**PE O-16:2_20:4**

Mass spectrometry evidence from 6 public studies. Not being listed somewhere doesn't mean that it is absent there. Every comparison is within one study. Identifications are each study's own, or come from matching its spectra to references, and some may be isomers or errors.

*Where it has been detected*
  tongue (Homo sapiens)	1 study
  A549 cells (Homo sapiens)	1 study
  A549 cells (Homo sapiens with Rickettsia parkeri)	1 study
  lung airways (Mus musculus)	1 study
  liver (Mus musculus)	1 study
  bone marrow-derived macrophages (Mus musculus)	1 study
  optic tectum (Xenopus laevis)	1 study

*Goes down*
  hippuric acid pre-treatment vs none, both stimulated with LPS plus IFNγ — bone marrow-derived macrophages from mice — 1.7x (n=4)